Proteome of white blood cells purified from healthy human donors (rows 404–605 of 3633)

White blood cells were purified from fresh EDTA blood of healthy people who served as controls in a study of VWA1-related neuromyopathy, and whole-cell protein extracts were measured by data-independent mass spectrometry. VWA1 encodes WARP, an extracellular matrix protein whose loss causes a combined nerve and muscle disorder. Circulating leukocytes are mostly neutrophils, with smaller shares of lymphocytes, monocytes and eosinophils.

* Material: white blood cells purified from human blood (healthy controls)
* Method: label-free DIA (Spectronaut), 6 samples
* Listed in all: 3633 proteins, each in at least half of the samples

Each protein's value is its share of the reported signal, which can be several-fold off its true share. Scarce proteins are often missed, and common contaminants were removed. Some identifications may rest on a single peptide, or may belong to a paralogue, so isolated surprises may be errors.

rank	symbol	amount (%)
404	LMAN2	0.014
405	PGM2	0.014
406	RPS3A	0.014
407	ACTG1	0.014
408	DMTN	0.014
409	ANXA7	0.014
410	PAFAH1B2	0.014
411	AHCY	0.014
412	CTSZ	0.014
413	RPS14	0.014
414	CLC	0.014
415	GNB2	0.014
416	VWF	0.014
417	COX6C	0.014
418	RPL24	0.014
419	HM13	0.014
420	GYS1	0.014
421	NAGK	0.013
422	CPPED1	0.013
423	SNRPD1	0.013
424	RPL10A	0.013
425	LGALS1	0.013
426	PRDX1	0.013
427	RCC2	0.013
428	SNRPD2	0.013
429	TKFC	0.013
430	TXN	0.013
431	VDAC1	0.013
432	HLA-A	0.013
433	RNH1	0.013
434	RALY	0.013
435	CTSS	0.013
436	UBE2V1	0.013
437	TCP1	0.013
438	PSMA7	0.013
439	DYSF	0.013
440	TSPO	0.013
441	H1-0	0.013
442	AP1M1	0.013
443	VCP	0.013
444	GBE1	0.013
445	PABPC1	0.013
446	RPL27	0.013
447	SERPINA3	0.013
448	CSTB	0.012
449	EMILIN1	0.012
450	RPL11	0.012
451	SRI	0.012
452	MYH14	0.012
453	MPIG6B	0.012
454	PSTPIP2	0.012
455	RPL12	0.012
456	ENDOD1	0.012
457	STIP1	0.012
458	RPS8	0.012
459	SPCS2	0.012
460	RPS11	0.012
461	PTPN6	0.012
462	HNRNPM	0.012
463	DHRS7	0.012
464	PTPA	0.012
465	HSPA4	0.012
466	NCSTN	0.012
467	FKBP1A	0.012
468	RAB6A	0.012
469	GNAI2	0.012
470	MDH1	0.012
471	SH3BGRL3	0.012
472	RPL19	0.012
473	HMGA1	0.012
474	DPYSL2	0.012
475	ACO2	0.012
476	CACNG6	0.012
477	NAPRT	0.012
478	GLIPR2	0.012
479	APEX1	0.012
480	PSMA2	0.012
481	RAD23B	0.012
482	GP9	0.012
483	TMEM67	0.012
484	RPS6	0.012
485	PLEC	0.012
486	PRF1	0.012
487	HK1	0.012
488	SYNGR2	0.012
489	FAU	0.012
490	UBE2I	0.011
491	AP2S1	0.011
492	CORO7	0.011
493	ARHGAP45	0.011
494	VDAC2	0.011
495	CALM1/CALM2/CALM3	0.011
496	CTSA	0.011
497	CYP4F3	0.011
498	COX7A2	0.011
499	HSPA9	0.011
500	HP	0.011
501	SUMO1	0.011
502	CLTA	0.011
503	GNAI3	0.011
504	RPL36	0.011
505	BCAP31	0.011
506	FCAR	0.011
507	ESD	0.011
508	LCP2	0.011
509	DDOST	0.011
510	RPL22	0.011
511	COPA	0.011
512	GUSB	0.011
513	TTR	0.011
514	SEPTIN7	0.011
515	AHCYL1	0.011
516	SLC25A5	0.011
517	CD53	0.011
518	SRP9	0.011
519	BSG	0.011
520	CLIP1	0.011
521	ARHGAP18	0.011
522	PEPD	0.011
523	CA2	0.01
524	HADHA	0.01
525	CYFIP2	0.01
526	SLC44A2	0.01
527	VPS4A	0.01
528	RPL23	0.01
529	SAMD9	0.01
530	FCGR3A	0.01
531	CLU	0.01
532	NUTF2	0.01
533	MAP4K4	0.01
534	GARS1	0.01
535	EIF5	0.01
536	TPP2	0.01
537	CHMP1B	0.01
538	PSMA4	0.01
539	NRGN	0.01
540	ADH5	0.01
541	CDC37	0.01
542	STK26	0.01
543	PYCARD	0.0099
544	PDHA1	0.0099
545	CDA	0.0099
546	CLIC4	0.0098
547	WBP2	0.0098
548	TSN	0.0098
549	ALOX5	0.0097
550	RPL4	0.0097
551	PLEK	0.0097
552	TMSB4X	0.0096
553	MAP2K1	0.0096
554	EIF3B	0.0096
555	RPL35A	0.0096
556	SNRPB/SNRPN	0.0096
557	BAX	0.0096
558	SF3B3	0.0095
559	SNX3	0.0095
560	ANP32B	0.0095
561	GRK2	0.0095
562	GOT2	0.0095
563	SH3BGRL2	0.0095
564	APBB1IP	0.0095
565	DCTN1	0.0095
566	RPLP0	0.0095
567	PDLIM7	0.0094
568	RANBP1	0.0094
569	ESYT1	0.0094
570	RHOG	0.0094
571	DNM1L	0.0094
572	DIAPH1	0.0094
573	YWHAG	0.0093
574	RAB10	0.0093
575	ANP32E	0.0093
576	DYNC1H1	0.0093
577	SND1	0.0093
578	ATP6V0C	0.0092
579	RAB6B	0.0091
580	SEPTIN11	0.0091
581	ERAP1	0.0091
582	FABP5	0.009
583	SQOR	0.009
584	PSMA3	0.009
585	TXNL1	0.009
586	HCK	0.0089
587	TYMP	0.0089
588	ATP5PD	0.0089
589	PRCP	0.0089
590	PRKCD	0.0089
591	PCBP2	0.0088
592	PRDX3	0.0088
593	HINT1	0.0088
594	ANP32A	0.0088
595	KHSRP	0.0088
596	FLII	0.0087
597	PTPRJ	0.0087
598	RPL23A	0.0087
599	RPS20	0.0087
600	BTK	0.0087
601	MYDGF	0.0087
602	ILDR1	0.0086
603	SACM1L	0.0086
604	CAPNS1	0.0086
605	CD40LG	0.0086